# Tubulin beta chain (TBB1) in Salmo salar

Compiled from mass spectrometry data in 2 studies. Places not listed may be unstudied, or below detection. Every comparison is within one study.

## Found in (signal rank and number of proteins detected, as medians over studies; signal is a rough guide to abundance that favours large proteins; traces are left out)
• optic tectum [rank 34 of 9400 (1 study)]
• telencephalon [rank 39 of 9700 (1 study)]
• cerebellum [rank 39 of 9300 (1 study)]
• medulla oblongata [rank 49 of 9100 (1 study)]
• pituitary gland [rank 64 of 9400 (1 study)]
• skin mucus [rank 33 of 860 (1 study)]